## Arabidopsis thaliana RPL5A, Large ribosomal subunit protein uL18z

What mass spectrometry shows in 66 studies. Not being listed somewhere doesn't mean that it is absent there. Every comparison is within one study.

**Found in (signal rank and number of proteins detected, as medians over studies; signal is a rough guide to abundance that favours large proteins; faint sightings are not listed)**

- embryo [#50 of 1900 (1 study)]
- cell suspension culture [#96 of 4800 (1 study)]
- cultured cells [#120 of 3500 (3 studies, 80 to 950)]
- dry seed [#120 of 2800 (1 study)]
- rosette [#120 of 3100 (4 studies, 100 to 180)]
- whole plant [#160 of 4600 (5 studies, 100 to 560)]
- seedling [#260 of 3800 (17 studies, middle half 160 to 320)]
- root [#340 of 5700 (6 studies, 56 to 1200)]
- seedling (Arabidopsis thaliana with Actinacidiphila bryophytorum) [#240 of 2400 (1 study)]
- seedling (Arabidopsis thaliana with Actinacidiphila cocklensis) [#250 of 2400 (1 study)]
- mature pollen [#400 of 3700 (1 study)]
- shoot [#500 of 4400 (5 studies, 150 to 690)]
- leaf [#550 of 2300 (14 studies, middle half 330 to 780)]
- seed [#1300 of 7800 (1 study)]
- leaf epidermis (Arabidopsis thaliana with Fusarium graminearum) [#930 of 3600 (1 study)]
- leaf epidermis [#1100 of 3700 (1 study)]

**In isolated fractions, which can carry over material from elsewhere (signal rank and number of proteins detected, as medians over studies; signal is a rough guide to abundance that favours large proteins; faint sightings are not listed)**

- seed, monosomes [#1 of 6300 (1 study)]
- seed, polysomes [#40 of 5300 (1 study)]
- cell suspension culture, soluble fraction [#47 of 6000 (1 study)]
- cultured cells, clathrin-coated vesicles [#54 of 3400 (1 study)]
- leaf, membranes [#110 of 2600 (1 study)]
- leaf nuclei, nuclear extract [#170 of 1600 (1 study)]
- leaf, ammonium sulfate fraction [#170 of 1300 (1 study)]
- leaf, thylakoid membranes [#210 of 2000 (1 study)]
- leaf, Golgi apparatus [#140 of 730 (1 study)]
- hypocotyl, membranes [#170 of 910 (1 study)]
- leaf, cell wall [#310 of 2300 (1 study)]
- inflorescence, nuclei-enriched extract [#470 of 3200 (1 study)]

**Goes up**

- phosphate vs phosphate-starved — Arabidopsis thaliana suspension cell cultures — 1.6x (n=4)
- phosphite vs phosphate-starved — Arabidopsis thaliana suspension cell cultures — 1.6x (n=4)
- combined high light and chilling stress (72 h) vs control conditions, in Col-0 — rosette leaves of Arabidopsis thaliana Col-0 plants — 4.2x (n=3)
- pNHP1 line vs wild type — leaves of 28-day-old Arabidopsis thaliana plants — 1.7x (n=3)
- pNHP2 line vs wild type — leaves of 28-day-old Arabidopsis thaliana plants — 1.9x (n=3)
- 48 h phosphate resupply vs continued phosphate starvation — shoots of Arabidopsis thaliana seedlings — 2.1x (n=4)

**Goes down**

- Cvi-0 vs Col-0, imbibed seeds, monosomal fraction — seeds of Arabidopsis thaliana accession Cvi-0 vs seeds of Arabidopsis thaliana accession Col-0 — 5.1x (n=3)

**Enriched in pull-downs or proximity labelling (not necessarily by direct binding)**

- UV crosslinked vs non-crosslinked oligo(dT) capture — oligo(dT) RNA interactome capture pull-downs from leaves of mature Arabidopsis thaliana Col-0 plants — 12x (n=4)